**Rattus norvegicus ELAV-like protein (Elavl3)**

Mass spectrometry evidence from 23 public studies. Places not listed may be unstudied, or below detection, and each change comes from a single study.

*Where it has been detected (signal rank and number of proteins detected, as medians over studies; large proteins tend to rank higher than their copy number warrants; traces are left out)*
oligodendrocyte precursor cells  no. 650 of 3400 (1 study)
cerebellum molecular layer  no. 960 of 5100 (1 study)
cortical neurons  no. 990 of 3300 (2 studies, 690 to 1300)
cerebellar white matter  no. 1400 of 4900 (1 study)
medial prefrontal cortex  no. 1900 of 4500 (1 study)
frontal cortex  no. 2500 of 6700 (1 study)
PC12 cells  no. 2000 of 3600 (1 study)
nucleus accumbens  no. 2500 of 5900 (2 studies, 1600 to 3400)
cerebral cortex  no. 2100 of 3900 (1 study)
hippocampus  no. 2400 of 5200 (6 studies, 1500 to 3500)
spinal cord  no. 2800 of 6700 (2 studies, 2100 to 3400)
brain  no. 2200 of 3900 (3 studies, 1600 to 2400)
trigeminal ganglion  no. 2700 of 4800 (1 study)
cultured neuronal cells  no. 3100 of 6300 (1 study)
medial amygdala  no. 2800 of 4500 (1 study)

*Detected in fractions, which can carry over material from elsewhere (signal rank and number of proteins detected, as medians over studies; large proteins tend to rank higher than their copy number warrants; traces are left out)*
forebrain, nucleus  no. 54 of 850 (1 study)